Title: TPGS1 (Tubulin polyglutamylase complex subunit 1) in Homo sapiens

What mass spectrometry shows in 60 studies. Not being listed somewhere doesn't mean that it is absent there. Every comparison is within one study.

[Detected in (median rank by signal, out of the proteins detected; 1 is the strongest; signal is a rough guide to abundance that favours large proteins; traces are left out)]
• cerebral cortex [rank 3300 of 5500 (1 study)]
• cancer cell lines [rank 4100 of 7300 (1 study)]
• Flp-In T-REx 293 cells [rank 4400 of 8300 (1 study)]
• HEK293T cells [rank 4200 of 7400 (2 studies, 2700 to 5700)]
• Flp-In 293 cells [rank 4400 of 7700 (1 study)]
• COR-L24 cells [rank 4800 of 8500 (1 study)]
• HEK293 cells [rank 5000 of 8800 (6 studies, 1900 to 7000)]
• HT-29 cells [rank 4700 of 7500 (1 study)]
• D283 Med cells [rank 5400 of 9600 (1 study)]
• embryoid bodies [rank 5300 of 9000 (1 study)]
• A2780 cells [rank 4800 of 7300 (1 study)]
• MIA PaCa-2 cells [rank 5300 of 8600 (1 study)]
• iPSC-derived dopaminergic neurons [rank 5400 of 8800 (1 study)]
• embryonic stem cells [rank 5800 of 9300 (2 studies, 5300 to 6200)]
• A549 cells [rank 6000 of 8600 (2 studies, 5400 to 6500)]
• SH-SY5Y cells [rank 6200 of 9400 (3 studies, 4800 to 6500)]
• HCT116 cells [rank 7300 of 11000 (1 study)]
• iPSC-derived cardiomyocytes [rank 7500 of 11000 (1 study)]
• Huh7 cells [rank 7600 of 11000 (1 study)]

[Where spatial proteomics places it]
• high-density nucleosol, including ribosome [MCF7 cells, U251 cells]
• centrosome [HEK293 cells]

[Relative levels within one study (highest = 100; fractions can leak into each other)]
• BT-549 cells 100, MDA-MB-453 cells 59, HCC2157 cells 52, MDA-MB-468 cells 46, down to HCC1599 cells 32
• A3 cells 100, MOLT-3 cells 89, Jurkat cells 86, MOLT-17 cells 81, down to COG-LL-402h cells 33

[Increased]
• 8 uM Bortezomib (4 h) vs untreated, proliferative cells — human IMR90 lung fibroblasts — 2.1x (n=4)
• 8 uM Bortezomib (4 h) vs untreated, senescent cells — human IMR90 lung fibroblasts — 2.4x (n=4)
• Ngn2-induced neurons (18 days) vs hiPSCs — human hiPSC-derived Ngn2-induced neurons vs human hiPSCs — 3.6x (n=2)
• day 6 vs day 0 of neuronal differentiation — H9 human embryonic stem cells differentiating into induced neurons by NGN2 induction — 1.4x (n=2)
• day 8 vs day 0 of neuronal differentiation — H9 human embryonic stem cells differentiating into induced neurons by NGN2 induction — 1.3x (n=2)
• day 10 vs day 0 of neuronal differentiation — H9 human embryonic stem cells differentiating into induced neurons by NGN2 induction — 1.4x (n=2)
• day 12 vs day 0 of neuronal differentiation — H9 human embryonic stem cells differentiating into induced neurons by NGN2 induction — 1.4x (n=2)
• day 10 of neuronal differentiation vs undifferentiated iPSCs — human KOLF2.1J iPSCs differentiated into neurons in culture — 2x (n=5)
• day 14 of neuronal differentiation vs undifferentiated iPSCs — human KOLF2.1J iPSCs differentiated into neurons in culture — 2.6x (n=5)
• day 21 of neuronal differentiation vs undifferentiated iPSCs — human KOLF2.1J iPSCs differentiated into neurons in culture — 2.6x (n=5)
• day 28 of neuronal differentiation vs undifferentiated iPSCs — human KOLF2.1J iPSCs differentiated into neurons in culture — 2.8x (n=5)
• large cell neuroendocrine carcinoma vs adenocarcinoma — early-stage non-small cell lung cancer tumours — 1.4x (n=10)
• 3 nM carfilzomib (16 h) vs DMSO — human OPM2 multiple myeloma cells — 1.6x (n=3)
• differentiated vs undifferentiated, wild type — human SH-SY5Y neuroblastoma cells — 2.8x (n=3)
• temozolomide for 6 days vs untreated — human U251 glioblastoma cells under continuous temozolomide treatment — 1.5x (n=5)

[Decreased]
• gefitinib (48 h) vs untreated, both with control siRNA — human A431 epidermoid carcinoma cells — 1.4x (n=3)
• SARS-CoV-2 infection (24 h) vs uninfected — human A549-ACE2 cells — 1.4x (n=2)
• covalent PIN1 inhibitor CL41 vs DMSO — cultured human cells — 1.6x (n=2)
• Torin vs DMSO — cultured human cells (FamC set) — 1.7x (n=4)
• CB039 (24 h) vs DMSO — human HCT-116 colon cancer cells — 2.3x (n=4)
• FLAG-UPF3A overexpression vs wild type — human HEK293 cells — quantified only in wild type (n=4)
• COX6B1 knockout vs wild type — human HEK293 cells — quantified only in Wild type (n=3)
• hypoxia (1% O2, 1 week) vs normoxia (21% O2) — human HEK293 wild-type cells — 2.8x (n=3)
• DMAC1 knockout vs wild type — human HEK293T cells — quantified only in wild type (n=3)
• narciclasine (24 h) vs DMSO — human HMC3 microglial cells — quantified only in DMSO control (n=3)
• PHD2 and GSTP1 double knockout vs control — human HT29 colorectal cancer cells — 1.6x (n=3)
• replicative senescent vs proliferative — total lysate of human IMR90 lung fibroblasts — quantified only in Proliferative (n=4)
• day 17 of differentiation vs day 0 — human induced pluripotent stem cells differentiated into keratinocytes in culture — 1.6x (n=5)
• day 4 of differentiation vs day 0 iPSCs — human Ff-I01 iPSCs differentiated into hepatocyte-like cells in 2D culture — 1.9x (n=2)
• day 7 of differentiation vs day 0 iPSCs — human Ff-I01 iPSCs differentiated into hepatocyte-like cells in 2D culture — 1.9x (n=3)
• day 9 of differentiation vs day 0 iPSCs — human Ff-I01 iPSCs differentiated into hepatocyte-like cells in 2D culture — 1.8x (n=3)
• day 11 of differentiation vs day 0 iPSCs — human Ff-I01 iPSCs differentiated into hepatocyte-like cells in 2D culture — 3x (n=3)
• day 13 of differentiation vs day 0 iPSCs — human Ff-I01 iPSCs differentiated into hepatocyte-like cells in 2D culture — 3.1x (n=3)
• WEHI-092 (6 h) vs DMSO — human MDA-MB-231 breast cancer cells — 1.5x (n=5)
• ALKAL2 with lorlatinib vs ALKAL2 alone, 24 h — human NB1 neuroblastoma cells — 2.1x (n=2)
• compound T (48 h) vs DMSO — human NCI-H660 cells — 1.8x (n=3)
• day 59 duct-like organoids vs day 13 pancreatic progenitors — pancreatic cells differentiated in vitro from human embryonic stem cell line HUES8 — 2x (n=3)
• retinoic acid in 10% FBS for 6 days vs undifferentiated — human SH-SY5Y neuroblastoma cells — 1.8x (n=3)
• retinoic acid then retinoic acid plus TPA in 10% FBS for 6 days vs undifferentiated — human SH-SY5Y neuroblastoma cells — 1.7x (n=3)
• differentiation for 10 days vs undifferentiated, wild type — human SH-SY5Y neuroblastoma cells — 1.9x (n=3)
• CDS2 knockout vs control sgRNA — human SK-MEL-2 melanoma cells — 2.5x (n=4)
• MVA infection (12 h) vs mock-infected (12 h) — PMA-differentiated human THP-1 macrophages — 2.4x (n=2)
• MVA infection with cytosine arabinoside (12 h) vs mock-infected (12 h) — PMA-differentiated human THP-1 macrophages — 2.7x (n=2)

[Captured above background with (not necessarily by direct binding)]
• HDAC1-BirA* pull-down vs BirA*-NLS — streptavidin pull-downs from human HEK293T cells transiently expressing BirA* fusion proteins — quantified only in HDAC1 bait (n=3)
• BirA*-CoREST1 pull-down vs BirA*-NLS — streptavidin pull-downs from human HEK293T cells transiently expressing BirA* fusion proteins — quantified only in CoREST1 bait (n=3)
• BirA*-PHF21A pull-down vs BirA*-NLS — streptavidin pull-downs from human HEK293T cells transiently expressing BirA* fusion proteins — quantified only in PHF21A bait (n=3)
• PSMC2-BirA* pull-down vs BirA* alone — streptavidin pull-downs from human HEK293T (Flp-In T-REx 293) cells with tetracycline-induced expression of the biotin ligase BirA*, grown with biotin — 4.9x (n=4)

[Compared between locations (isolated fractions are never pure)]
• FOXJ1-positive vs FOXJ1-negative epithelium — laser-microdissected epithelial cells from human fallopian tube lesions and high-grade serous carcinoma — 2.6x higher (n=25)

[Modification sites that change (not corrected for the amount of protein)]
• S266 phosphorylation (Q6ZTW0): 30 min anti-IgM stimulation vs unstimulated, both with DMSO solvent — human BL-2 Burkitt lymphoma cells — 2.8x higher (n=2)
• S34 phosphorylation (Q6ZTW0): DYRK1A(WT)-SFB overexpression vs parental — human RPE-1 retinal pigment epithelial cells — 1.7x lower (n=4)
• S34 phosphorylation (Q6ZTW0): kinase-dead DYRK1A(K188R)-SFB vs wild-type DYRK1A-SFB overexpression — human RPE-1 retinal pigment epithelial cells — 1.5x higher (n=4)